Title: Macaca fascicularis SNRPD3 (Small nuclear ribonucleoprotein Sm D3) [G7PHE1]

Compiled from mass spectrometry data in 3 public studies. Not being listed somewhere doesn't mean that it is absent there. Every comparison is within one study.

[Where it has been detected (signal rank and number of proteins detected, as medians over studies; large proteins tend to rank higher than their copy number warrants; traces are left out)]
  liver — no. 690 of 4300 (1 study)
  cerebral cortex — no. 2000 of 5300 (1 study)

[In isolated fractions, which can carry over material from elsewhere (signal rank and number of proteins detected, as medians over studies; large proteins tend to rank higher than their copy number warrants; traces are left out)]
  cerebral cortex, synaptosomes — no. 1400 of 7900 (1 study)